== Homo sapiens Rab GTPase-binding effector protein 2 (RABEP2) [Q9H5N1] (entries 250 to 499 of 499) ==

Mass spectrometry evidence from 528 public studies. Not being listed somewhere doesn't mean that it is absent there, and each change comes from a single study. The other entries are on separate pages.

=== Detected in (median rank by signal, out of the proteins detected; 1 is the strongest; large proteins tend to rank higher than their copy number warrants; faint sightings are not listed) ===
OECM-1 cells; rank 3400 of 6700 (1 study)
K029A cells; rank 3400 of 6600 (1 study)
pericytes (Homo sapiens with Human immunodeficiency virus 1 with Severe acute respiratory syndrome coronavirus 2); rank 3400 of 6500 (1 study)
KG-1a cells; rank 3200 of 6000 (1 study)
A549-hACE2 cells; rank 3400 of 6700 (1 study)
EGI-1 cells; rank 3200 of 5800 (1 study)
colon mucosa; rank 2700 of 4200 (1 study)
skin organoid epidermis; rank 3500 of 7100 (1 study)
nasal epithelium ALI culture (Homo sapiens with Severe acute respiratory syndrome coronavirus 2); rank 2800 of 4300 (1 study)
lymphoma cell lines; rank 4000 of 9100 (1 study)
placenta barrier model; rank 3500 of 7000 (1 study)
glioblastoma cells; rank 3600 of 7200 (3 studies, 3000 to 3900)
OCI-AML5 cells; rank 3200 of 5900 (1 study)
SET-2 cells; rank 3300 of 5900 (1 study)
jejunal mucosa; rank 3400 of 6400 (1 study)
jejunal enterocytes; rank 3300 of 6200 (1 study)
SUM159PT cells; rank 3500 of 6800 (2 studies, 3200 to 3800)
QBI-293 cells; rank 3500 of 7000 (1 study)
THP-1 macrophages (Homo sapiens with Vaccinia virus); rank 3600 of 7200 (1 study)
cholangiocytes; rank 3700 of 7500 (1 study)
HepG2 cells; rank 3800 of 7800 (12 studies, middle half 3200 to 4300)
A375 cells; rank 3300 of 6200 (8 studies, middle half 3000 to 3400)
colorectal tumor; rank 3800 of 8000 (2 studies, 3300 to 4300)
SNU-423 cells; rank 3500 of 6600 (1 study)
LPS141 cells; rank 3900 of 8200 (1 study)
Jurkat cells; rank 3700 of 7500 (9 studies, middle half 3100 to 4000)
colon; rank 2900 of 4400 (5 studies, 1800 to 3600)
articular chondrocytes; rank 3600 of 7200 (1 study)
T-ALL cells; rank 3700 of 7500 (1 study)
D283 Med cells; rank 4200 of 9600 (1 study)
AC16 cells; rank 3500 of 6500 (2 studies, 3300 to 3600)
NB4 cells; rank 3300 of 6000 (1 study)
LM3 cells; rank 3100 of 5300 (1 study)
pericytes (Homo sapiens with Severe acute respiratory syndrome coronavirus 2); rank 3500 of 6500 (1 study)
Hep3B2.1-7 cells; rank 3500 of 6600 (1 study)
OCI-AML3 cells; rank 3400 of 6000 (1 study)
differentiated neural progenitor cells; rank 3300 of 5900 (1 study)
temporal cortex; rank 3200 of 5300 (1 study)
A549-ACE2 cells (Homo sapiens with Severe acute respiratory syndrome coronavirus 2); rank 3200 of 5500 (2 studies, 2600 to 3900)
MCF10A cells; rank 3700 of 7400 (3 studies, 1900 to 3900)
TT cells; rank 3900 of 8100 (1 study)
NCI-H1975 cells; rank 3900 of 7900 (1 study)
BLM cells; rank 3800 of 7700 (1 study)
SW1990 cells; rank 3700 of 7000 (1 study)
A431 cells; rank 3900 of 7900 (1 study)
NCI-H2030 cells; rank 3500 of 6500 (2 studies, 3400 to 3600)
entorhinal cortex; rank 3000 of 4800 (1 study)
HFF-1 cells (Homo sapiens with Human betaherpesvirus 5); rank 3100 of 5100 (1 study)
SH-SY5Y cells; rank 3800 of 7500 (11 studies, middle half 3500 to 4000)
HL-60 cells; rank 3300 of 5700 (3 studies, 1600 to 4000)
GP2d cells; rank 3500 of 6200 (1 study)
THP-1 macrophages; rank 3300 of 5600 (4 studies, 2100 to 3800)
medulloblastoma; rank 3900 of 7700 (2 studies, 3600 to 4200)
embryonic stem cells; rank 4300 of 9300 (2 studies, 3600 to 5000)
myotubes; rank 3100 of 4800 (1 study)
bone marrow mesenchymal stem cells; rank 3300 of 5500 (2 studies, 2500 to 4200)
KG-1 cells; rank 3500 of 6000 (1 study)
osteoblasts; rank 3800 of 7100 (1 study)
ML-2 cells; rank 3400 of 5800 (1 study)
Ishikawa cells; rank 3700 of 6800 (1 study)
A549-ACE2 cells; rank 3300 of 5300 (2 studies, 2600 to 4000)
mammary xenograft tumor (Homo sapiens with Mus musculus); rank 4100 of 8100 (1 study)
iPSC-derived myoblasts; rank 3400 of 5700 (1 study)
U2OS cells; rank 3900 of 7400 (9 studies, middle half 3400 to 4100)
stem cell-derived islets; rank 3100 of 4700 (1 study)
microglia; rank 3900 of 7200 (1 study)
ES-2 cells; rank 3200 of 4800 (1 study)
PSN1 cells; rank 4300 of 8900 (1 study)
SK-MEL-147 cells; rank 4100 of 8000 (1 study)
HBEC3-KT cells; rank 3100 of 4600 (1 study)
medulloblastoma tumor; rank 4200 of 8300 (1 study)
SK-MEL-2 cells; rank 4200 of 8000 (1 study)
kidney cortex; rank 3700 of 6200 (1 study)
breast; rank 3600 of 5900 (1 study)
umbilical vein endothelial cells; rank 3600 of 5900 (3 studies, 2500 to 4500)
HUVEC-CS cells; rank 3600 of 5900 (1 study)
PC-3 cells; rank 4100 of 7500 (4 studies, 3600 to 5400)
induced hepatocytes; rank 3600 of 5900 (1 study)
MIA PaCa-2 cells; rank 3700 of 6100 (4 studies, 3100 to 4100)
midbrain organoids; rank 3700 of 6300 (1 study)
HAP1 cells; rank 4200 of 8100 (4 studies, 2800 to 6500)
ARPE-19 cells; rank 4300 of 8300 (1 study)
GAMG cells; rank 3900 of 7000 (2 studies, 3700 to 4100)
pericytes; rank 3800 of 6500 (1 study)
Flp-In T-REx 293 cells; rank 4300 of 8300 (1 study)
HaCaT cells (Homo sapiens with Human alphaherpesvirus 1); rank 3900 of 6600 (1 study)
monocyte-derived macrophages; rank 3600 of 5800 (4 studies, 2800 to 4500)
iPSC-derived astrocytes; rank 4000 of 6900 (2 studies, 3300 to 4700)
TIG-3 cells; rank 3900 of 6700 (1 study)
OVCAR-8 cells; rank 3800 of 6300 (2 studies, 3600 to 4000)
cervical squamous cell carcinoma cells; rank 3900 of 6300 (1 study)
bronchial epithelial cells (Homo sapiens with Severe acute respiratory syndrome-related coronavirus); rank 3600 of 5400 (1 study)
substantia nigra; rank 3500 of 5200 (1 study)
HEK293T cells; rank 4200 of 7400 (13 studies, middle half 3300 to 4800)
SIG-M5 cells; rank 3700 of 5800 (1 study)
prostate cancer cells; rank 4800 of 9600 (1 study)
A549 cells (Homo sapiens with Influenza A virus); rank 4600 of 8800 (2 studies, 4200 to 5000)
induced neurons; rank 4300 of 7600 (3 studies, 3700 to 4600)
BE(2)-C cells; rank 4300 of 7400 (1 study)
memory T cells; rank 3700 of 5500 (1 study)
HCT116 cells; rank 4300 of 7400 (7 studies, 3500 to 4900)
HEK293 cells; rank 4200 of 7200 (19 studies, middle half 3200 to 4800)
cortical organoids; rank 3700 of 5500 (2 studies, 3300 to 4100)
SKM-1 cells; rank 3900 of 6000 (1 study)
Ewing sarcoma xenograft tumors (Homo sapiens with Mus musculus); rank 3800 of 5600 (1 study)
bronchial epithelial cells; rank 3700 of 5500 (1 study)
organotypic epidermis; rank 4100 of 6700 (1 study)
Calu-3 cells (Homo sapiens with Severe acute respiratory syndrome coronavirus 2); rank 4400 of 7400 (3 studies, 3700 to 4600)
bronchial epithelial cells (Homo sapiens with Severe acute respiratory syndrome coronavirus 2); rank 3700 of 5400 (1 study)
T-REx-293 cells; rank 4800 of 8900 (1 study)
A375R cells; rank 3800 of 5600 (1 study)
iPSC-derived cardiac cells; rank 4200 of 6800 (1 study)
Huh7 cells; rank 4900 of 9000 (4 studies, 4200 to 6600)
naive T cells; rank 3800 of 5400 (1 study)
patient-derived tumoroids; rank 4200 of 6600 (1 study)
H1299 cells; rank 4500 of 7500 (2 studies, 4400 to 4500)
Caco-2 cells (Homo sapiens with Severe acute respiratory syndrome coronavirus 2); rank 4100 of 6300 (2 studies, 3600 to 4500)
giant cell tumor of bone cells; rank 4300 of 7000 (1 study)
PLB-985 cells; rank 4000 of 5900 (1 study)
metastatic pancreatic ductal adenocarcinoma tumor; rank 4300 of 7000 (1 study)
white matter; rank 4300 of 6900 (1 study)
osteosarcoma cells; rank 4400 of 7100 (1 study)
cultured breast cell line; rank 4400 of 6900 (1 study)
MelJuSo cells; rank 4300 of 6700 (1 study)
Kasumi-1 cells; rank 4100 of 5900 (1 study)
gastric cancer cell lines; rank 4700 of 7500 (1 study)
Calu-3 cells; rank 4700 of 7400 (2 studies, 4500 to 4800)
iPSC-derived cardiomyocytes; rank 5100 of 8800 (2 studies, 4400 to 5800)
COR-L24 cells; rank 5000 of 8500 (1 study)
SW480 cells; rank 5000 of 8500 (3 studies, 4700 to 5200)
MAST109 cells; rank 5100 of 8700 (1 study)
HPAC cells; rank 4300 of 6100 (1 study)
MEG-01 cells; rank 4800 of 7400 (1 study)
neural progenitor cells; rank 4800 of 7500 (2 studies, 4700 to 4900)
neural stem cells; rank 5100 of 8400 (2 studies, 3800 to 6400)
LM2 cells; rank 4800 of 7400 (1 study)
Huh7 cells (Homo sapiens with MERS coronavirus); rank 4700 of 6900 (1 study)
SW1463 cells; rank 5200 of 8600 (1 study)
KM12SM cells; rank 4600 of 6700 (1 study)
cultured cancer cells; rank 5200 of 8300 (1 study)
fibroblasts (Homo sapiens with Human betaherpesvirus 5); rank 4800 of 6900 (1 study)
liver metastasis; rank 4900 of 7000 (1 study)
NCI-H660 cells; rank 5800 of 9500 (1 study)
iPSC-derived macrophages; rank 5700 of 9100 (1 study)
SW620 cells; rank 5300 of 7900 (1 study)
293T cells; rank 5300 of 7600 (1 study)
293T cells (Homo sapiens with Severe acute respiratory syndrome coronavirus 2); rank 5300 of 7600 (1 study)
Mast97 cells; rank 5700 of 8700 (1 study)
KCNR cells; rank 5900 of 8700 (1 study)
head and neck squamous cell carcinoma tumor; rank 6000 of 9200 (1 study)

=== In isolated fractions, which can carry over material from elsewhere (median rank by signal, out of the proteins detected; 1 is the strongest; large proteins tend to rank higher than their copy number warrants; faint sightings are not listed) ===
retina, RIPA buffer extract; rank 580 of 4600 (1 study)
naive pluripotent stem cells, chromatin; rank 920 of 5600 (1 study)
DOK cells, migrasomes; rank 630 of 2300 (1 study)
fibroblasts, cytosol; rank 1200 of 6100 (1 study)
fibroblasts, cytosol (Homo sapiens with Murine respirovirus); rank 1300 of 5900 (1 study)
retina, lysis buffer extract; rank 1100 of 4400 (1 study)
LS1034 cells, culture medium; rank 1400 of 5700 (1 study)
HEK293T cells, microsomes; rank 1500 of 5600 (1 study)
IMR-90 cells, soluble fraction; rank 2100 of 7100 (1 study)

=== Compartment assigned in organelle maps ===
cytosol; U2OS cells, NCI-H2009 cells, Flp-In 293 cells, HEK293 cells, SGBS adipocytes, SGBS preadipocytes, CFBE41o- cells, A549 cells

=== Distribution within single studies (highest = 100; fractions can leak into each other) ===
haematopoietic and lymphoid cancer cell lines 100, biliary tract cancer cell lines 78, urinary tract cancer cells 76, kidney cancer cell lines 74, down to endometrium cancer cell lines 48
MCF7 cells 100, SK-BR-3 cells 93, LCC2 cells 82, HCC70 cells 78, down to HCC1569 cells 46
HCC1419 cells 100, MCF7 cells 69, MDA-MB-157 cells 54, BT-20 cells 53, down to SUM149PT cells 40
MDA-MB-453 cells 100, MDA-MB-468 cells 93, BT-549 cells 83, SUM185PE cells 74, down to HCC1599 cells 50
foreskin fibroblasts 100, embryoid bodies 53, induced pluripotent stem cells 45
HT-29 cells 100, RKO cells 93, induced pluripotent stem cells 58
foreskin fibroblasts 100, embryoid bodies 67, embryonic stem cells 54
MM1 cells 100, SD-1 cells 94, MV4-11 cells 93, Mono-Mac-6 cells 86, down to Kasumi-1 cells 25
SK-MEL-1 cells 100, A375 cells 58, SH-4 cells 42, SK-MEL-3 cells 39, down to G-361 cells 31
Kasumi-10 cells 100, KOPN-8 cells 96, 380 cells 83, COG-LL-355h cells 82, down to HPB-ALL cells 39
TT cells 100, COR-L24 cells 52, SU.86.86 cells 23, KYSE-270 cells 14
CAL-33 cells 100, SK-N-AS cells 53, Jurkat cells 51, HEK293T cells 36
RPE1 cells 100, U2OS cells 69, HEK293T cells 57, HCT116 cells 43
SNU-387 cells 100, Hep3B cells 89, PH5CH hepatocytes 76, HLE cells 43, down to HuH-6 cells 10
MCF7 cells 100, NCI-H2030 cells 50, LPS141 cells 45, A431 cells 43, down to K562 cells 20
PANC-1 cells 100, AsPC-1 cells 50, MIA PaCa-2 cells 36, SW1990 cells 29, down to Panc 10.05 cells 13
SNU-387 cells 100, Hep3B cells 90, PH5CH-LTm cells 83, PH5CH cells 77, down to Huh-6 cells 10
CaOV3 cells 100, OVSAHO cells 72, ES-2 cells 70, SK-OV-3 cells 65, down to IGROV1 cells 26

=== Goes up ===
vemurafenib (24 h) vs untreated, in human A375 melanoma cells: 1.5-fold (n=3)
doxycycline-induced EWSR1-FLI1 knockdown vs untreated, in human A673 Ewing sarcoma cells with doxycycline-inducible EWSR1-FLI1 shRNA: 1.7-fold (n=3)
SARS-CoV-2 infection (24 h) vs mock, in human Calu-3 cells: 1.5-fold (n=3)
cortical organoids (IDMA medium) vs undifferentiated iPSCs, in 10-week cortical organoids differentiated from human induced pluripotent stem cells vs human induced pluripotent stem cells (UCLiOO017-A-1 line): 1.6-fold (n=3)
doxycycline-induced EWSR1-ERG knockdown vs untreated, in human EW-3 Ewing sarcoma cells with doxycycline-inducible EWSR1-ERG shRNA: 1.6-fold (n=3)
auxin-induced UPF1 depletion (24 h) vs DMSO, in human HCT116 cells with auxin-inducible degron-tagged UPF1: 1.7-fold (n=4)
HNF4A DNA-binding domain deletion vs wild type, at day 16, in immature hepatocytes (day 16 of differentiation) derived from human embryonic stem cells: 1.6-fold (n=4)
induced hepatocytes vs iPSCs, both control, in induced hepatocytes differentiated from human iPSCs in culture vs human induced pluripotent stem cells: 1.8-fold (n=5)
Ngn2-induced neurons (18 days) vs hiPSCs, in human hiPSC-derived Ngn2-induced neurons vs human hiPSCs: 6.7-fold (n=2)
day 1 vs day 0 of neuronal differentiation, in H9 human embryonic stem cells differentiating into induced neurons by NGN2 induction: 2.1-fold (n=2)
day 2 vs day 0 of neuronal differentiation, in H9 human embryonic stem cells differentiating into induced neurons by NGN2 induction: 2.1-fold (n=2)
day 4 vs day 0 of neuronal differentiation, in H9 human embryonic stem cells differentiating into induced neurons by NGN2 induction: 2.3-fold (n=2)
day 6 vs day 0 of neuronal differentiation, in H9 human embryonic stem cells differentiating into induced neurons by NGN2 induction: 3.2-fold (n=2); this study has 3 more such comparisons
day 7 of neuronal induction vs undifferentiated iPSCs, in human iPSC-derived cells carrying doxycycline-inducible NGN2, cultured feeder-free: 1.9-fold (n=3)
day 14 of neuronal induction vs undifferentiated iPSCs, in human iPSC-derived cells carrying doxycycline-inducible NGN2, cultured feeder-free: 1.7-fold (n=3)
day 60 vs day 5 of maturation, wild type, in human iPSC-derived cardiomyocytes: 3.8-fold (n=3)
day 17 of differentiation vs day 0, in human induced pluripotent stem cells differentiated into keratinocytes in culture: 3.3-fold (n=5)
day 7 of neuronal differentiation vs undifferentiated iPSCs, in human KOLF2.1J iPSCs differentiated into neurons in culture: 2.2-fold (n=5)
day 10 of neuronal differentiation vs undifferentiated iPSCs, in human KOLF2.1J iPSCs differentiated into neurons in culture: 2.7-fold (n=5)
day 14 of neuronal differentiation vs undifferentiated iPSCs, in human KOLF2.1J iPSCs differentiated into neurons in culture: 2.2-fold (n=5)
day 21 of neuronal differentiation vs undifferentiated iPSCs, in human KOLF2.1J iPSCs differentiated into neurons in culture: 2.3-fold (n=5)
pitavastatin (24 h) vs DMSO, in BRAF-inhibitor resistant cells, in human K029A melanoma cells: 1.3-fold (n=3)
10 nM R1881 vs ethanol vehicle, in human LNCaP cells grown in charcoal-stripped serum medium: 2-fold (n=3)
co-culture with neural progenitor cells vs spheroids alone, in human MCF-7 breast cancer cells FACS-sorted from 3D spheroids: 1.5-fold (n=4)
long-term estrogen-deprived (LTED) vs parental, both serum-starved and unstimulated, in human MCF7 breast cancer cells: 1.5-fold (n=3)
long-term estrogen-deprived (LTED) cells in their own estrogen-free medium vs parental cells in normal medium, in human MCF7 breast cancer cells: 1.5-fold (n=3)
palbociclib (7 days) vs DMSO, in serum-containing medium, in human MDA-MB-231 breast cancer cells: 1.4-fold (n=2)
differentiated vs undifferentiated, wild type, in human SH-SY5Y neuroblastoma cells: 1.7-fold (n=3)

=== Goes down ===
22Rv1 prostate cancer cells vs benign RWPE-1 cells, both in MEM, in human 22Rv1 prostate cancer cells vs human RWPE-1 benign prostate epithelial cells: 2-fold (n=3)
shRPL3 with RPL3L expression vs parental RPL3-expressing cells, both with doxycycline for 8 days, in human AC16 cardiomyocyte cell line cells: 1.5-fold (n=3)
EBV infection (2 days) vs uninfected, in primary B cells isolated from human peripheral blood and cultured: 1.4-fold (n=3)
EBV infection (4 days) vs uninfected, in primary B cells isolated from human peripheral blood and cultured: 2.2-fold (n=3)
EBV infection (7 days) vs uninfected, in primary B cells isolated from human peripheral blood and cultured: 2.3-fold (n=3)
EBV infection (14 days) vs uninfected, in primary B cells isolated from human peripheral blood and cultured: 2.1-fold (n=3)
EBV infection (28 days) vs uninfected, in primary B cells isolated from human peripheral blood and cultured: 1.9-fold (n=3)
adipogenic differentiation (14 days) vs undifferentiated, in human bone marrow-derived mesenchymal stromal cells expanded in culture: 6.5-fold (n=5)
5 µM FRB44 vs untreated, in patient-derived GNS166 glioma stem cells cultured as adherent neural stem cell cultures: 1.6-fold (n=4)
5 µM FRB56 vs untreated, in patient-derived GNS166 glioma stem cells cultured as adherent neural stem cell cultures: 1.6-fold (n=4)
AAV5 triple transfection (72 h) vs mock transfection, in human FreeStyle 293-F (HEK293) suspension cells: 1.6-fold (n=3)
FLAG-UPF3A overexpression vs wild type, in human HEK293 cells: quantified only in wild type (n=4)
MG132 vs DMSO in complete medium, in human HEK293T cells: 1.7-fold (n=4)
MG132 vs DMSO in cysteine-free medium, in human HEK293T cells: 1.6-fold (n=4)
10 µM DUBTAC A1 (48 h) vs DMSO, in human Huh7 cells: 1.6-fold (n=3)
iPSC 201B7 vs parental dermal fibroblasts, in human induced pluripotent stem cells 201B7 vs human dermal fibroblasts HDF1388 in culture: 3.8-fold (n=3)
passage 0 vs day 17 of differentiation, in human induced pluripotent stem cells differentiated into keratinocytes in culture: 2.1-fold (n=5)
imatinib-resistant ImR vs parental K562, both drug-free, in human K562 chronic myeloid leukemia cells and their imatinib-resistant derivative ImR: 2-fold (n=4)
LNCaP prostate cancer cells vs benign RWPE-1 cells, both in MEM, in human LNCaP prostate cancer cells vs human RWPE-1 benign prostate epithelial cells: 2.1-fold (n=3)
500 nM brequinar (7 days) vs DMSO, in human PaTu-8902 pancreatic cancer cells: 1.4-fold (n=3)

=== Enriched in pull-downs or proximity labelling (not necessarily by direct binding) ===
Ub-ADPr probe pull-down vs Ub75 control probe, without H2O2, in streptavidin pull-downs of biotinylated ubiquitin probes from human cell lysate: quantified only in Ub-ADPr no H2O2 (n=3)
BirA-TRIM2 wild type vs BirA alone, no proteasome inhibitor, in streptavidin pull-downs of biotinylated AviTag-ubiquitin from human HEK293T cells co-expressing HA-BirA fusions: 2.3-fold (n=2)
G3BP1-APEX vs NES-APEX pull-down, both with DMSO and arsenate stress, in streptavidin pull-downs of APEX-biotinylated proteins from tetracycline-induced human U2OS cells under sodium arsenate stress: 2.4-fold (n=3)

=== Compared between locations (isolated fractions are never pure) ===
cancer-associated fibroblasts vs cancer cell lines, in Homo sapiens: 2.3-fold higher (n=3)
nucleus vs cytosol, resting cells, in Homo sapiens CD4+ T cells: 2.8-fold lower (n=3)
membrane/organelle fraction vs cytosol, resting cells, in Homo sapiens CD4+ T cells: 2.2-fold lower (n=3)
fibroblasts vs iPSCs, in Homo sapiens: 2.1-fold higher (n=3)
foreskin fibroblasts vs H9 embryonic stem cells, in Homo sapiens: 1.8-fold higher (n=3)
nuclear fraction vs cytoplasmic fraction, in Homo sapiens HEK293F cells: quantified only in cytoplasm input (n=4)
microsomes vs cell lysate, in human HEK293T cells expressing cleavable epitope-tagged REEP5: 1.5-fold higher (n=3)
hepatic stellate cells vs hepatocytes, in Homo sapiens: 4-fold higher (n=3)
HepG2 cells vs PH5CH hepatocytes, in Homo sapiens: 1.9-fold lower (n=3)
HLE cells vs PH5CH hepatocytes, in Homo sapiens: 1.8-fold lower (n=3)
HT-29 cells vs iPSCs, in Homo sapiens: 1.7-fold higher (n=3)
KURAMOCHI vs CAOV3 cells, in Homo sapiens: 2.1-fold lower (n=6)
liver sinusoidal endothelial cells vs hepatocytes, in Homo sapiens: 4.4-fold higher (n=3)
RKO cells vs iPSCs, in Homo sapiens: 1.6-fold higher (n=3)

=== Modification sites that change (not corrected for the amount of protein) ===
S189 phosphorylation (Q9H5N1): cisplatin for 24 h vs untreated, V5-CT45 cells, in human OVCAR5 ovarian cancer cells: 1.5-fold lower (n=4)
S189 and/or S193 phosphorylation (Q9H5N1): okadaic acid vs untreated, in human retinal pigment epithelial cells: 2.5-fold higher (n=3)
S193 phosphorylation (Q9H5N1): cisplatin for 24 h vs untreated, V5-CT45 cells, in human OVCAR5 ovarian cancer cells: 1.6-fold lower (n=4)
S193 phosphorylation (Q9H5N1): LB-100 (4 µM, 12 h) vs untreated, in human SW-480 colorectal adenocarcinoma cells: 1.5-fold higher (n=4)
S204 phosphorylation (Q9H5N1): SCF (30 min) vs untreated, in human skin-derived mast cells cultured from skin: 2-fold higher (n=3)
S204 phosphorylation (Q9H5N1): SCF (30 min) vs untreated, in human skin-derived mast cells cultured from foreskin tissue: 2-fold higher (n=3)
S400 phosphorylation (Q9H5N1): additional 10% serum (10 min) vs untreated, in human SU-DHL-4 cells: 57-fold higher (n=4)